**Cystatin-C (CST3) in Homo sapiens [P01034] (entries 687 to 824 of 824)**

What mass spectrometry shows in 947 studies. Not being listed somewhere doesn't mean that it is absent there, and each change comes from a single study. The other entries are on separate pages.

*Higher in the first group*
  stimulated whole saliva pooled from healthy adult volunteers; pasteurization (65 C, 30 min) vs non-processed: 2.9-fold (n=3)
  in vitro differentiated human SGBS adipocytes; 10 µM TBBPA vs DMSO (8 days): 1.8-fold (n=4)
  human SH-SY5Y neuroblastoma cells; retinoic acid in 10% FBS for 6 days vs undifferentiated: 2.9-fold (n=3)
  human SH-SY5Y neuroblastoma cells; retinoic acid then retinoic acid plus TPA in 10% FBS for 6 days vs undifferentiated: 4.6-fold (n=3)
  human SH-SY5Y neuroblastoma cells; retinoic acid then retinoic acid plus TPA in 3% FBS for 6 days vs undifferentiated: 4.5-fold (n=3)
  human SH-SY5Y neuroblastoma cells; differentiation for 10 days vs undifferentiated, wild type: 1.8-fold (n=3)
  human SK-MEL-2 melanoma cells; CDS2 knockout vs control sgRNA: 1.8-fold (n=4)
  sputum of adults and adolescents; primary ciliary dyskinesia vs cystic fibrosis before therapy: 3.3-fold (n=29)
  sputum of people with cystic fibrosis; ELX/TEZ/IVA treatment vs baseline before treatment: 2.8-fold (n=23)
  intact dorsal forebrain-enriched telencephalic organoids grown from human H9 embryonic stem cells; day 90 vs day 60: 1.3-fold (n=3)
  human TOV-112D ovarian cancer cells treated with transfection reagent; tRNALeu(TAA) transfection vs no tRNA, both with 100 nM camptothecin: 2.1-fold (n=3)
  human naive pluripotent stem cells differentiated in 2D culture toward trophectoderm; 2% DMSO vs N2B27 medium without DMSO: 4.3-fold
  human U251 glioblastoma cells under continuous temozolomide treatment; temozolomide for 10 days vs untreated: 1.6-fold (n=5)
  human U2OS osteosarcoma cells; Nutlin-3a (24 h) vs DMSO, in parental cells: 1.7-fold (n=10)
  human U2OS osteosarcoma cells; Nutlin-3a (24 h) vs DMSO, in RFX7 knock-out cells: 1.7-fold (n=10)
  human UM-Chor1 chordoma cells expressing Cas9; TBXT-inhibiting DARPin D4 vs control DARPin E3_5, both with non-targeting sgRNA: 2.8-fold (n=3)
  human UM-Chor1 chordoma cells expressing Cas9; TBXT-inhibiting DARPin D4 vs control DARPin E3_5, both with IGFBP3 knockout: 1.8-fold (n=3)
  urine of adult people; CKD stage 5 vs healthy controls: 7.5-fold (n=6)
  urine of adult people; CKD stage 5 vs CKD stage 1: 5.5-fold (n=9)
  urine of people in living kidney transplantation; recipients 4 weeks after transplantation vs donors before transplantation: 3.2-fold (n=23)
  human VCaP prostate cancer cells after 2 days in hormone-deprived medium; 1 nM R1881 for 14 h vs DMSO: 1.9-fold (n=3)
  human VCaP prostate cancer cells after 2 days in hormone-deprived medium; 1 nM R1881 for 28 h vs DMSO: 2.6-fold (n=3)
  tissue-engineered human veins; reconditioning with whole blood vs decellularized: 7.3-fold (n=15)
  human WaGa Merkel cell carcinoma cells; TA shRNA knockdown vs wild type (10 days): 1.7-fold (n=3)

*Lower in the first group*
  human 22Rv1 prostate cancer cells; PeS-9 (4 µM, 48 h) vs DMSO vehicle: 1.7-fold (n=3)
  human A549 cells; NS1 G184R vs NS1 G184 virus (F103/M106 background): 1.6-fold (n=6)
  human A549 lung epithelial cells; A. baumannii outer membrane vesicles (100 μg/ml, 3 h) vs PBS: 11-fold (n=5)
  human A549-ACE2 cells; SARS-CoV-2 infection (24 h) vs uninfected: 1.4-fold (n=2)
  serum from infants in a mother-infant cohort; 12 months of age vs 3 months of age: 1.5-fold (n=22)
  brain organoids derived from human induced pluripotent stem cells; prototypic OROV BeAn infection vs mock: quantified only in Mock (n=3)
  surgically resected breast tissue from patients with triple-negative breast cancer; triple-negative breast tumor vs matched adjacent non-tumor tissue: 2.2-fold (n=9)
  human BT-549 breast cancer cells vs human MCF-10A breast epithelial cells; BT-549 triple-negative breast cancer cells vs non-tumorigenic MCF-10A cells: 2.4-fold (n=9)
  human C3A hepatocellular carcinoma cells; 3D culture vs 2D culture: 3.6-fold (n=3)
  human Calu-3 cells; SARS-CoV-2 infection (24 h) vs mock: 1.5-fold (n=3)
  cerebrospinal fluid from human donors; 1% blood spike-in vs no blood: 2.7-fold (n=4)
  cerebrospinal fluid from human patients; subarachnoid hemorrhage vs control: 1.8-fold (n=4)
  colorectal adenocarcinoma tissue of colorectal cancer patients vs colonic mucosa of colorectal cancer patients; colorectal adenocarcinoma vs matched benign colonic mucosa: 1.5-fold (n=15)
  human neural stem cells differentiated in culture for 14 days vs human neural stem cells in culture; 14 days of differentiation (PBS) vs undifferentiated: 2-fold (n=3)
  human HCT116 cells with auxin-inducible degron-tagged UPF1; auxin-induced UPF1 depletion (12 h) vs DMSO: 1.7-fold (n=3)
  human HEK293 cells; BI03058451 (1 µM, 24 h) vs DMSO: 2.8-fold (n=3)
  human HEK293 cells; cycloheximide (100 µg/ml, 24 h) vs DMSO: 3.1-fold (n=3)
  human HEK293 cells; CC-885 (1 µM, 24 h) vs DMSO: 3.1-fold (n=3)
  human HEK293 cells; COX6B1 knockout vs wild type: 1.6-fold (n=3)
  human HEK293 wild-type cells; hypoxia (1% O2, 1 week) vs normoxia (21% O2): 1.6-fold (n=3)
  extracellular vesicles from human HEK-293T cells; TSPAN2 overexpression vs CD63 overexpression: 1.7-fold (n=3)
  extracellular vesicles from human HEK-293T cells; TSPAN3 overexpression vs CD63 overexpression: 2.7-fold (n=3)
  human HEK293T cells; MG132 vs DMSO in complete medium: 2.2-fold (n=4)
  human HEK293T cells; MG132 vs DMSO in cysteine-free medium: 1.9-fold (n=4)
  culture medium of differentiated human HepaRG cells; 5 µM tebufenpyrad (24 h) vs DMSO solvent control: 2.5-fold (n=3)
  culture medium of differentiated human HepaRG cells; 10 µM tebufenpyrad (24 h) vs DMSO solvent control: 8.2-fold (n=3)
  culture medium of differentiated human HepaRG cells; 10 µM tebufenpyrad vs DMSO solvent control, 4 h: 2.3-fold (n=3)
  culture medium of differentiated human HepaRG cells; 10 µM tebufenpyrad vs DMSO solvent control, 8 h: 1.8-fold (n=3)
  culture medium of differentiated human HepaRG cells; 10 µM tebufenpyrad vs DMSO solvent control, 24 h: 3.5-fold (n=3)
  immature hepatocytes (day 16 of differentiation) derived from human embryonic stem cells; HNF4A DNA-binding domain deletion vs wild type, at day 16: 1.9-fold (n=4)
  human HepG2 hepatoma cells; diclofenac vs DMSO vehicle: 1.7-fold (n=3)
  human HFFF-TERT fibroblasts; vaccinia virus 6 h vs 18 h mock: 2-fold (n=3)
  human HFFF-TERT fibroblasts; vaccinia virus 8 h vs 18 h mock: 3-fold (n=3)
  human HFFF-TERT fibroblasts; vaccinia virus 12 h vs 18 h mock: 5.2-fold (n=3)
  human HFFF-TERT fibroblasts; vaccinia virus 18 h vs 18 h mock: 6.1-fold (n=3)
  human HFFF-TERT fibroblasts; vaccinia virus vs mock, both with AraC for 6 h: 1.7-fold (n=3)
  human HMC3 microglial cells; narciclasine (24 h) vs DMSO: 3.1-fold (n=3)
  human Huh7 hepatoma cells; MERS-CoV infection (24 h) vs mock: 1.8-fold (n=3)
  human Huh7.5 hepatoma cells transduced with lentivirus; dengue virus 2 infection vs mock, in empty-vector control cells: 4.1-fold (n=5)
  human IMR90 lung fibroblasts; 8 uM Bortezomib (4 h) vs untreated, senescent cells: 1.5-fold (n=4)
  human induced pluripotent stem cells 201B7 vs human dermal fibroblasts HDF1388 in culture; iPSC 201B7 vs parental dermal fibroblasts: 5.3-fold (n=3)
  human iPSC-derived cardiomyocytes; day 60 vs day 5 of maturation, wild type: quantified only in WT day 5 (n=3)
  human induced pluripotent stem cells differentiated into keratinocytes in culture; passage 0 vs day 17 of differentiation: 2.4-fold (n=5)
  human iPSC-derived macrophages (KOLF2 line) differentiated in culture; LPS (24 h) vs unstimulated: 1.5-fold (n=3)
  human jejunal enteroids derived from adult stem cells; apical-out suspension culture vs Matrigel culture, both in differentiation medium for 6 days: 2.9-fold (n=4)
  human K029A melanoma cells; pitavastatin plus GGPP vs pitavastatin alone, in BRAF-inhibitor resistant cells: 3.2-fold (n=3)
  human LNCaP cells; compound T (48 h) vs DMSO: 1.6-fold (n=3)
  early-stage non-small cell lung cancer tumours; large cell carcinoma vs adenocarcinoma: 1.3-fold (n=22)
  early-stage non-small cell lung cancer tumours; large cell neuroendocrine carcinoma vs adenocarcinoma: 1.4-fold (n=10)
  human MCF7 breast cancer cells; STARD7 shRNA knockdown vs control shRNA: 2.6-fold (n=3)
  human MCF7 breast cancer cells; long-term estrogen-deprived (LTED) vs parental, both serum-starved and unstimulated: 1.5-fold (n=3)
  human MCF7 breast cancer cells; tamoxifen-resistant (TAMR) vs parental, both serum-starved and unstimulated: 2.4-fold (n=3)
  human MDA-MB-231 breast cancer cells; actinomycin D (18 h) vs untreated: 1.7-fold (n=5)
  human MDA-MB-231 breast cancer cells; CX-5461 (18 h) vs untreated: 1.6-fold (n=5)
  human MDA-MB-231 breast cancer cells; BMH-21 (18 h) vs untreated: 2-fold (n=5)
  extracellular vesicles secreted by human MOLM-14 acute myeloid leukemia cells; 100 nM crenolanib vs DMSO control: 2.1-fold (n=3)
  extracellular vesicles secreted by human MOLM-14 acute myeloid leukemia cells; 10 nM crenolanib plus 50 nM HPI-1 vs DMSO control: 1.7-fold (n=3)
  in vitro polarized macrophages derived from blood monocytes of healthy donors; M1 polarization (LPS + IFN-gamma) vs M2 polarization (IL-4 + IL-13): 3.2-fold (n=3)
  monocyte-derived myeloid cells from healthy human blood donors; CAF-induced MDSC vs immature dendritic cells: 3.6-fold (n=3)
  primary human nasal epithelial cells differentiated at air-liquid interface; SARS-CoV-2 infection (72 h) vs mock infection: 1.6-fold (n=6)
  human NCI-H1944 lung adenocarcinoma cells; IFN-γ (24 h) vs no IFN-γ, both with negative control siRNA: 1.4-fold (n=3)
  human NCI-H1944 lung adenocarcinoma cells; IFN-γ (24 h) vs no IFN-γ, both with PTP4A1 siRNA: 1.6-fold (n=3)
  human NCI-H1944 lung adenocarcinoma cells; IFN-γ (48 h) vs no IFN-γ, both with PTP4A1 siRNA: 1.5-fold (n=3)
  human PANC-1 pancreatic carcinoma cells; vvDD-IL15 vaccinia virus infection vs mock: 1.3-fold (n=4)
  human PANC-1 pancreatic carcinoma cells; vvDD-IL2 vaccinia virus infection vs mock: 1.3-fold (n=4)
  conditioned medium of human pancreatic stellate cells; SHP099 vs DMSO: 1.7-fold (n=3)
  human induced pluripotent stem cell-derived retinal pigment epithelium monolayers; 12 h after enzymatic dissociation vs undissociated monolayer: 2-fold (n=3)
  human induced pluripotent stem cell-derived retinal pigment epithelium monolayers; 48 h after enzymatic dissociation vs undissociated monolayer: 2.4-fold (n=3)
  in vitro differentiated human SGBS adipocytes; 10 µM TCBPA vs DMSO (8 days): 1.8-fold (n=4)
  full-thickness skin biopsies from leg wounds of healthy older adults; 2 days after wounding vs 1 day after wounding: 1.4-fold (n=14)
  full-thickness skin biopsies from leg wounds of healthy older adults; 7 days after wounding vs 1 day after wounding: 1.4-fold (n=14)
  sonicate fluid from arthroplasty components removed at revision surgery from people; periprosthetic joint infection vs non-infectious arthroplasty failure: 2.5-fold (n=24)
  postoperative abdominal drain fluid from patients after pancreatic surgery; postoperative leakage vs no leakage, day 1 after surgery: 1.7-fold (n=14)
  postoperative abdominal drain fluid from patients after pancreatic surgery; postoperative leakage vs no leakage, day 3 after surgery: 1.9-fold (n=14)
  human SW620 colorectal adenocarcinoma cells vs human SW480 colorectal adenocarcinoma cells; SW620 vs SW480 cells: 2.1-fold (n=3)
  human THP-1 cells; Semliki Forest virus infection vs mock: 3.2-fold (n=4)
  culture supernatant of human THP-1 cells; TNF plus cycloheximide (24 h) vs before treatment: 3.4-fold (n=4)
  human THP-1 cells; DYRK1A inhibitor SM13797 (24 h) vs DMSO: 1.6-fold (n=3)
  PMA-differentiated human THP-1 macrophages; MVA infection (4 h) vs mock-infected (4 h): 3.3-fold (n=2)
  PMA-differentiated human THP-1 macrophages; MVA infection (12 h) vs mock-infected (12 h): 5.1-fold (n=2)
  PMA-differentiated human THP-1 macrophages; MVA infection with cytosine arabinoside (12 h) vs mock-infected (12 h): 5.4-fold (n=2)
  serum-free conditioned medium from PMA-differentiated human THP-1 macrophages; M1 polarisation (IFN-γ and LPS) vs unpolarised M0: 2.8-fold (n=3)
  PMA-differentiated human THP-1 macrophages vs human THP-1 cells; PMA-differentiated M0 macrophages vs undifferentiated THP-1 monocytes: 1.9-fold (n=3)
  human U1 promonocytic cells latently infected with HIV-1; prostratin vs untreated: 1.7-fold (n=3)
  human U1 promonocytic cells latently infected with HIV-1; DON vs untreated: 2.4-fold (n=3)
  human U1 promonocytic cells latently infected with HIV-1; DON plus prostratin vs untreated: 3.3-fold (n=3)
  culture supernatant of human U937 cells; TNF plus Smac mimetic plus IDN-6556 (7 h) vs untreated: 11-fold (n=4)
  culture supernatant of human U937 cells; IDN-6556 added to TNF plus Smac mimetic (7 h): 8-fold (n=4)
  human U937 promonocytic cells; DON vs untreated: 1.8-fold (n=3)
  human U937 promonocytic cells; DON plus prostratin vs untreated: 2-fold (n=3)
  vitreous humor of patients undergoing vitrectomy, depleted of abundant proteins; proliferative diabetic retinopathy vs idiopathic epiretinal membrane: 5.3-fold (n=4)
  vitreous humor of patients undergoing vitrectomy, depleted of abundant proteins; proliferative diabetic retinopathy vs age-related macular degeneration: 7.3-fold (n=3)
  human VL-17A cells (HepG2 derivative overexpressing alcohol dehydrogenase and CYP2E1); 100 mM ethanol for 48 h vs untreated: 1.7-fold (n=5)

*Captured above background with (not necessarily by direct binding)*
  newly synthesized proteins enriched by click chemistry from culture medium of human A375 melanoma cells; AHA-labeled newly synthesized protein enrichment vs methionine-only negative control, both untreated: quantified only in AHA control (n=4)
  click-chemistry biotin pull-downs of newly synthesized secreted proteins from human HCT116 cells; HPG-labelled pull-down vs methionine control pull-down, untreated, in 1% FBS: quantified only in HPG 1% FBS (n=2)
  anti-Strep pull-downs from human HEK293 Flp-In T-REx cells inducibly expressing SH-tagged bait; SH-SZT2 pull-down (starved) vs SH-GFP pull-down: quantified only in SZT2 starved (n=6)

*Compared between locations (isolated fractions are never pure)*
  guanidine-HCl extracts of thoracic aortic aneurysm tissue from patients; anion exchange late peak vs protein extract: quantified only in Protein extract (n=4)
  Homo sapiens blood plasma; extracellular vesicles vs neat plasma: 3.8-fold lower (n=2, technical repeats)
  extracellular vesicles isolated by density gradient from postmortem brain tissue of individuals with Alzheimer's disease; density fraction 8 vs fraction 1: 1.9-fold higher (n=5)
  cortical brain tissue of healthy adult humans; isolated cerebral vessels vs bulk cortical tissue: 11-fold lower (n=4)
  Homo sapiens cerebrospinal fluid; extracellular vesicles vs input CSF: 2.9-fold lower (n=2, technical repeats)
  conditioned medium of human DiFi colorectal cancer cells; supermeres vs extracellular vesicle pellet, 2D culture: 30-fold higher (n=3)
  conditioned medium of human DiFi colorectal cancer cells; exomeres vs extracellular vesicle pellet, 3D culture: 4.8-fold higher (n=3)
  conditioned medium of human DiFi colorectal cancer cells; supermeres vs extracellular vesicle pellet, 3D culture: 3-fold higher (n=3)
  conditioned medium of human DiFi colorectal cancer cells grown in a 3D hollow-fiber bioreactor; heavy EVs vs small EVs: 8.6-fold higher (n=4)
  Homo sapiens; foreskin fibroblasts vs HS980 embryonic stem cells: 1.7-fold higher (n=3)
  Homo sapiens; HepG2 cells vs PH5CH hepatocytes: 6.4-fold higher (n=3)
  Homo sapiens; HUVECs vs iPSCs: 15-fold higher (n=3)
  Homo sapiens; KURAMOCHI vs OVSAHO cells: 1.8-fold lower (n=6)
  extracellular vesicles from human MDA-MB-231 breast cancer cells; MoVes vs small EVs: 2.4-fold higher (n=3)
  Homo sapiens; islets vs exocrine tissue, non-pregnant: 2.9-fold higher (n=6)
  Homo sapiens; skull vs pelvis: 1.7-fold higher (n=15)
  Homo sapiens; skull vs vertebra: 2.3-fold higher (n=15)
  Homo sapiens; synovial fluid vs blood plasma: 2.8-fold higher (n=9)